Title: Plasmodium falciparum PF3D7_1202700 (AATF leucine zipper-containing domain-containing protein) [Q8I618]

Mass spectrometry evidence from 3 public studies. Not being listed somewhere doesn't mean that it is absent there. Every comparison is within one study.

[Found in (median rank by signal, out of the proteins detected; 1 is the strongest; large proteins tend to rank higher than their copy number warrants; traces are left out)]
  cultured cells; no. 1400 of 3800 (2 studies, 1000 to 1700)
  asexual blood stage (Plasmodium falciparum with Homo sapiens); no. 2300 of 5900 (1 study)
  gametocytes; no. 2300 of 4300 (1 study)

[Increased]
  GID2 knockout vs wild type [Plasmodium falciparum parasites in cultured human red blood cells, whole cell lysate]: 2x (n=5)